snRNA-activating protein complex subunit 3 (SNAPC3) in Homo sapiens [Q92966]

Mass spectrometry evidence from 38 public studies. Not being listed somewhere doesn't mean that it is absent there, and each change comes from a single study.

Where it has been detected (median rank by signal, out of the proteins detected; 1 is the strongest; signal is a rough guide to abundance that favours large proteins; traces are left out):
K562 cells	#4100 of 7700 (2 studies, 3000 to 5200)
A549 cells	#4400 of 7900 (1 study)
HEK293T cells	#4100 of 7000 (2 studies, 4100 to 4200)
induced pluripotent stem cells	#4700 of 7200 (1 study)
cancer cell lines	#4700 of 7300 (1 study)
SK-MEL-147 cells	#5000 of 8000 (1 study)
RKO cells	#4800 of 7000 (1 study)
embryoid bodies	#4900 of 7200 (1 study)
BLM cells	#5100 of 7700 (1 study)
SK-MEL-2 cells	#5400 of 8000 (1 study)
RC-K8 cells	#5300 of 7800 (1 study)
A375 cells	#5600 of 8500 (2 studies, 5400 to 5800)
HT-1080 cells	#5800 of 8900 (1 study)
lymphoma cell lines	#5900 of 9100 (1 study)
HCT116 cells	#6300 of 9900 (2 studies, 6100 to 6500)
SH-SY5Y cells	#6300 of 9400 (1 study)
1321N1 cells	#7200 of 11000 (1 study)
LS180 cells	#7300 of 11000 (1 study)

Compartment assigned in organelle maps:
nucleus	NCI-H1975 cells, NCI-H2009 cells, Flp-In 293 cells

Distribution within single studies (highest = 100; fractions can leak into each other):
upper aerodigestive tract cancer cell lines 100, endometrium cancer cell lines 75, bone cancer cell lines 70, urinary tract cancer cells 68, down to kidney cancer cell lines 38
HCC1599 cells 100, HCC2157 cells 85, BT-549 cells 73, SUM185PE cells 61, down to MDA-MB-231 cells 47

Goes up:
human HCT116 cells with auxin-inducible degron-tagged UPF1 | auxin-induced UPF1 depletion (12 h) vs DMSO | 1.5-fold (n=3)
human HCT116 cells with auxin-inducible degron-tagged UPF1 | auxin-induced UPF1 depletion (15 h) vs DMSO | 1.8-fold (n=5)
human HCT116 cells with auxin-inducible degron-tagged UPF1 | auxin-induced UPF1 depletion (18 h) vs DMSO | 1.7-fold (n=5)
human HEK293T cells | MLN4924 (2 µM, 24 h) vs DMSO | 1.6-fold (n=3)
human HEK293T cells | MG132 vs DMSO in complete medium | 2.2-fold (n=4)
human IMR90 lung fibroblasts | 8 uM Bortezomib (4 h) vs untreated, proliferative cells | 2.2-fold (n=4)
human IMR90 lung fibroblasts | 8 uM Bortezomib (4 h) vs untreated, senescent cells | 2.6-fold (n=4)
human JMSU1 bladder cancer cells | erdafitinib-resistant vs parental | 1.5-fold (n=3)
human PSN1 pancreatic cancer cells | JNJ-64619178 plus indisulam (96 h) vs DMSO | 2-fold (n=8)

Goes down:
human A431 epidermoid carcinoma cells | gefitinib (48 h) vs untreated, both with BCL6 siRNA | 1.3-fold (n=3)
cultured human cells (FamC set) | Torin vs DMSO | 1.6-fold (n=4)
human HCC827 lung adenocarcinoma cells | gefitinib-resistant HCC827/GR vs parental HCC827 | 1.7-fold (n=3)
human HEK293T cells | DMAC1 knockout vs wild type | quantified only in wild type (n=3)
proliferative early-passage human IMR90 lung fibroblasts | DMAG-17 (3 days) vs untreated | 1.6-fold (n=3)
proliferative early-passage human IMR90 lung fibroblasts | serum starvation (0.01% FBS, 1 day) vs complete medium | 1.6-fold (n=3)
H9 human embryonic stem cells differentiating into induced neurons by NGN2 induction | day 1 vs day 0 of neuronal differentiation | 1.4-fold (n=2)
H9 human embryonic stem cells differentiating into induced neurons by NGN2 induction | day 2 vs day 0 of neuronal differentiation | 1.4-fold (n=2)
H9 human embryonic stem cells differentiating into induced neurons by NGN2 induction | day 4 vs day 0 of neuronal differentiation | 1.4-fold (n=2)
H9 human embryonic stem cells differentiating into induced neurons by NGN2 induction | day 6 vs day 0 of neuronal differentiation | 1.4-fold (n=2); this study has 3 more such comparisons
human iPSC-derived cells carrying doxycycline-inducible NGN2, cultured feeder-free | day 7 of neuronal induction vs undifferentiated iPSCs | 2.3-fold (n=3)
human iPSC-derived cells carrying doxycycline-inducible NGN2, cultured feeder-free | day 14 of neuronal induction vs undifferentiated iPSCs | 1.5-fold (n=3)
human iPSC-derived cardiomyocytes | day 60 vs day 5 of maturation, wild type | quantified only in WT day 5 (n=3)
immortalized human KM155C25 skeletal muscle satellite cells | differentiation day 1 (24 h) vs proliferating myoblasts (day -1) | 1.5-fold (n=3)
human MDA-MB-231 breast cancer cells | WEHI-092 (10 µM, 24 h) vs DMSO | 2.5-fold (n=5)
human MDA-MB-231 breast cancer cells | WEHI-092 (24 h) vs DMSO | 2.5-fold (n=5)
human NCI-H1944 lung adenocarcinoma cells | IFN-γ (48 h) vs no IFN-γ, both with PTP4A1 siRNA | 1.4-fold (n=3)
human PANC-1 pancreatic cancer cells | RMC-7977 (168 h) vs DMSO | 2.1-fold (n=3)
human PaTu-8988T pancreatic cancer cells | 5 uM brequinar (24 h) vs DMSO | 1.3-fold (n=3)
human RC-K8 lymphoma cell clones | ZNF217 knockout vs wild type | 1.4-fold (n=4)
PMA-differentiated human THP-1 macrophages | MVA infection (12 h) vs mock-infected (12 h) | 1.7-fold (n=2)
PMA-differentiated human THP-1 macrophages | MVA infection with cytosine arabinoside (12 h) vs mock-infected (12 h) | 1.8-fold (n=2)
PMA-differentiated human THP-1 macrophages | heat-inactivated MVA (12 h) vs mock-infected (12 h) | 1.6-fold (n=2)
human naive pluripotent stem cells differentiated in 2D culture toward trophectoderm | 2% DMSO vs N2B27 medium without DMSO | 1.8-fold